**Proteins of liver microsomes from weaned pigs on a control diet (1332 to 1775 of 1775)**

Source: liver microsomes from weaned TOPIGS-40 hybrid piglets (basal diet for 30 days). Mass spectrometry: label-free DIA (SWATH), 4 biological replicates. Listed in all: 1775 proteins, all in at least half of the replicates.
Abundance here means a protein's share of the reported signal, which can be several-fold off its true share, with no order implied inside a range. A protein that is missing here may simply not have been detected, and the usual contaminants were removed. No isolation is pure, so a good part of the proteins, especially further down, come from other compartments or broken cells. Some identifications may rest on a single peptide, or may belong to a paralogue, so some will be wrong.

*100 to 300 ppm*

AARS1
ACSM3
AMT
ASMTL
ATP6V1D
ATP6V1H
CAND2
CAPRIN1
CHCHD2
COQ3
CYB5B
DAO
DDX6
EIF2A
FAM98A
FLOT2
GMPR2
ILF2
KYAT3
MARS1
MYH14
NAGK
NAMPT
PHYHD1
PLPBP
PSMD8
PURA
RRAS
SAMHD1
SERPING1
SNTB1
SOAT2
TAP1
TRAPPC3
UBE2K

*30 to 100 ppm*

| gene name | protein name |
| --- | --- |
| AAMDC |  |
| ABCA8 |  |
| ABCC3 |  |
| ABHD6 |  |
| ACAD8 |  |
| ACADL |  |
| ACADVL |  |
| ACBD3 |  |
| ACBD5 |  |
| ACOT12 |  |
| ACP1 |  |
| ACP2 |  |
| ACSF3 |  |
| ADHFE1 |  |
| ADPGK |  |
| ADRM1 |  |
| ADSL |  |
| AFMID |  |
| AGT |  |
| AIMP2 |  |
| AK4 |  |
| AKR1E2 |  |
| ALCAM |  |
| ANK1 |  |
| AP3M1 |  |
| API5 |  |
| APOH |  |
| ARPC3 |  |
| ASPG |  |
| ASPH |  |
| ASPSCR1 |  |
| ATP11C |  |
| ATP13A1 |  |
| ATP2A3 |  |
| ATP2B1 |  |
| ATP5PF |  |
| ATP6V1G1 |  |
| BASP1 |  |
| BBOX1 |  |
| BCL2L13 |  |
| BCO2 |  |
| BLMH |  |
| BLVRA |  |
| BRI3BP |  |
| C1QB |  |
| C5 |  |
| C9 |  |
| C9H11orf54 |  |
| CACNA2D1 |  |
| CAST |  |
| CBR1 |  |
| CCS |  |
| CDH1 |  |
| CDS2 |  |
| CHID1 |  |
| CHMP4B |  |
| CHPT1 |  |
| CLEC3B |  |
| CLEC4F |  |
| CLIC1 |  |
| CLPTM1L |  |
| CMPK2 |  |
| CNOT1 |  |
| CNP |  |
| COASY |  |
| COL6A3 |  |
| COLGALT1 |  |
| COMMD3 |  |
| CORO1C |  |
| CPD |  |
| CRELD2 |  |
| CSAD |  |
| CSE1L |  |
| CSNK2A1 |  |
| CTNNA1 |  |
| CTSA |  |
| CYB5R1 |  |
| CYBC1 |  |
| CYCS |  |
| CYFIP1 |  |
| CYP2C301 | unspecific monooxygenase |
| CYP2C42 |  |
| CYP39A1 |  |
| CYP3A227 | Cytochrome P450 3A |
| DAB2 |  |
| DCTN1 |  |
| DDC |  |
| DHFR |  |
| DNM2 |  |
| DPP3 |  |
| DPP4 |  |
| DPY19L1 |  |
| DRG1 |  |
| DYNC1I2 |  |
| DYSF |  |
| ECHDC3 |  |
| EDC4 |  |
| EFTUD2 |  |
| EIF3M |  |
| EIF4A3 |  |
| EIF4G1 |  |
| EIF5 |  |
| EIF5B |  |
| ELOC |  |
| EMILIN1 |  |
| ENG |  |
| ENPP6 |  |
| EPB41 |  |
| EPB42 |  |
| EPN1 |  |
| ERGIC2 |  |
| ERMP1 |  |
| ESRP2 |  |
| ESYT2 |  |
| ETF1 |  |
| ETHE1 |  |
| EWSR1 |  |
| F5 |  |
| F9 |  |
| FADD |  |
| FAM3C |  |
| FAM98B |  |
| FERMT3 |  |
| FGF22 |  |
| FHL1 |  |
| FKBP3 |  |
| FLII |  |
| FLOT1 |  |
| G3BP1 |  |
| GALE |  |
| GCA |  |
| GGT1 |  |
| GNG12 |  |
| GNPNAT1 |  |
| GPAM |  |
| GPHN |  |
| GRN |  |
| GRPEL1 |  |
| GSR |  |
| GSS |  |
| GYG2 |  |
| H1-2 |  |
| HAL |  |
| HARS1 |  |
| HIP1R |  |
| HMGB2 |  |
| HMGCS2 |  |
| HNMT |  |
| HNRNPA1 |  |
| HNRNPH3 |  |
| HS1BP3 |  |
| HSPA4L |  |
| HSPB6 |  |
| ICAM1 |  |
| IDH3G |  |
| IFI30 |  |
| ILF3 |  |
| IST1 |  |
| ITGA9 |  |
| ITGB2 |  |
| JCHAIN |  |
| KNG1 |  |
| KPNA3 |  |
| KPNB1 |  |
| KTN1 |  |
| KYNU |  |
| LAMTOR1 |  |
| LANCL2 |  |
| LETM1 |  |
| LIMA1 |  |
| LIMS1 |  |
| LLGL2 |  |
| LOC100154179 | Golgi pH regulator |
| LOC100157017 | Glyoxylate reductase/hydroxypyruvate reductase |
| LOC106504547 | Serpin domain-containing protein |
| LPCAT3 |  |
| LRBA |  |
| LRPPRC |  |
| LRRC47 |  |
| LSP1 |  |
| MAN2B1 |  |
| MAP2K2 |  |
| MAP4 |  |
| MARCKS |  |
| MAT2A |  |
| MBL2 |  |
| MBOAT7 |  |
| MCEE |  |
| MGAT2 |  |
| MGST2 |  |
| MGST3 |  |
| MIB2 |  |
| MOV10 |  |
| MRM1 |  |
| MSRA |  |
| MT-ATP6 |  |
| MTARC1 |  |
| MX2 |  |
| MYBBP1A |  |
| MYCBP |  |
| MYH11 |  |
| MYLK |  |
| MYO18A |  |
| NBAS |  |
| NDUFA7 |  |
| NDUFB11 |  |
| NDUFC2 |  |
| NDUFS5 |  |
| NDUFV3 |  |
| NEK6 |  |
| NPEPL1 |  |
| NSF |  |
| NSFL1C |  |
| NUDT5 |  |
| NUDT9 |  |
| OLA1 |  |
| OS9 |  |
| OSBP |  |
| OSTF1 |  |
| PALM3 |  |
| PALS2 |  |
| PARPBP |  |
| PARVA |  |
| PCMT1 |  |
| PCYT1A |  |
| PDIA5 |  |
| PDLIM1 |  |
| PDXK |  |
| PECAM1 |  |
| PHPT1 |  |
| PI4K2A |  |
| PI4KA |  |
| PICALM |  |
| PIK3AP1 |  |
| PLIN3 |  |
| PLP2 |  |
| PLS1 |  |
| PLS3 |  |
| PLXNB2 |  |
| PMM2 |  |
| PNKD |  |
| PNPO |  |
| PPCS |  |
| PPIF |  |
| PRCP |  |
| PRKAR1A |  |
| PSAP |  |
| PTER |  |
| PTMA |  |
| PTPA |  |
| PTPRC |  |
| PURB |  |
| RAB10 |  |
| RAB15 |  |
| RAB1A |  |
| RAB43 |  |
| RAB4B |  |
| RAB5A |  |
| RAB5C |  |
| RABL3 |  |
| RAC2 |  |
| RANBP1 |  |
| RAP1A |  |
| RAP1B |  |
| RARS1 |  |
| RBKS |  |
| RBPMS |  |
| RER1 |  |
| RHBG |  |
| RIGI |  |
| RIPK3 |  |
| RMDN1 |  |
| RMDN2 |  |
| RNASET2 |  |
| RNF114 |  |
| RNF170 |  |
| RPL10 |  |
| RPL37A |  |
| RRAS2 |  |
| RTCA |  |
| RTN3 |  |
| RUSF1 |  |
| S100A1 |  |
| SAA2 |  |
| SARS1 |  |
| SCD |  |
| SCFD1 |  |
| SCPEP1 |  |
| SDC2 |  |
| SDCBP |  |
| SDR42E1 |  |
| SEC16A |  |
| SELENOS |  |
| SEPHS2 |  |
| SERBP1 |  |
| SERPIND1 |  |
| SERPINF1 |  |
| SF3B1 |  |
| SGTA |  |
| SLC22A7 |  |
| SLC38A3 |  |
| SLCO2B1 |  |
| SMG1 |  |
| SNAP23 |  |
| SNRNP70 |  |
| SNRPA |  |
| SNRPA1 |  |
| SNX1 |  |
| SNX6 |  |
| SNX9 |  |
| SPCS2 |  |
| SPTB |  |
| SRP72 |  |
| SRPRA |  |
| SRRM1 |  |
| SRSF7 |  |
| SSB |  |
| ST6GAL1 |  |
| STEAP4 |  |
| STXBP2 |  |
| STXBP3 |  |
| SURF4 |  |
| SYNGR2 |  |
| TAP2 |  |
| TARDBP |  |
| TBCA |  |
| TBL2 |  |
| TEX264 |  |
| THNSL2 |  |
| THY1 |  |
| TMCO1 |  |
| TMEM19 |  |
| TMEM33 |  |
| TMUB1 |  |
| TPT1 |  |
| TRAPPC8 |  |
| TTC38 |  |
| TTLL12 |  |
| TTR |  |
| TUBB4B |  |
| TXNL1 |  |
| UBA5 |  |
| UBE2I |  |
| UBE2L3 |  |
| UBE2M |  |
| UFC1 |  |
| UQCRB |  |
| VAC14 |  |
| VAMP8 |  |
| VIL1 |  |
| VPS16 |  |
| VPS26C |  |
| VPS41 |  |
| VPS45 |  |
| VPS4B |  |
| VWA8 |  |
| WDFY1 |  |
| WFS1 |  |
| XPNPEP1 |  |
| XYLB |  |
| YKT6 |  |
| YWHAH |  |
| YWHAQ |  |
| ZC3HAV1 |  |
| ZNF207 |  |
| ZW10 |  |

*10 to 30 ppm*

ACTN1
ADGRE5
APOA4
ARL1
ATP5IF1
BET1
C8A
CCDC93
COPS8
DIABLO
EGFR
EIF4G2
GBF1
GBP1
HMBS
HSPG2
LDAH
LMAN2L
LYN
MAPK14
MGMT
NDUFB9
NEK9
NFIA
OXSR1
PAFAH2
PPP2R5D
RHOB
RIDA
RPS27A
SEC16B
SH3BGRL3
SKIC2
THNSL1
TPM1
TTC37
USP14
VIM
XPO7

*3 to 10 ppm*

ACAD10
PDLIM5
SELENOO
TBCD